## BT_2403 (Aspartokinase/homoserine dehydrogenase), Bacteroides thetaiotaomicron

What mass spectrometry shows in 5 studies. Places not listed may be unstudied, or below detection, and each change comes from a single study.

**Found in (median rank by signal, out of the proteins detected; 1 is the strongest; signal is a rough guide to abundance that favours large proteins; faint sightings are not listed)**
• cultured cells (Bacteroides thetaiotaomicron with Agathobacter rectalis) | rank 190 of 2000 (1 study)
• cultured cells | rank 400 of 1900 (4 studies, 160 to 480)

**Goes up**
• whole cells of Bacteroides thetaiotaomicron VPI-5482 | ppGpp0 in rokA deletion vs rokA deletion alone | 1.8x (n=5)

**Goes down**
• Bacteroides thetaiotaomicron VPI-5482 cultures in minimal medium | mucin vs glucose as sole carbon source | 1.8x (n=3)
• whole cells of Bacteroides thetaiotaomicron VPI-5482 | rokA (glucokinase) deletion vs wild type | 3.6x (n=5)
• whole cells of Bacteroides thetaiotaomicron VPI-5482 | rokA deletion in ppGpp0 background vs ppGpp0 alone | 2.7x (n=6)

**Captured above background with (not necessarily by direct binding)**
• streptavidin enrichment from Bacteroides thetaiotaomicron cells grown in minimal medium | B12-ABP probe vs unlabeled vitamin B12, both clicked with biotin-azide | 3x (n=4)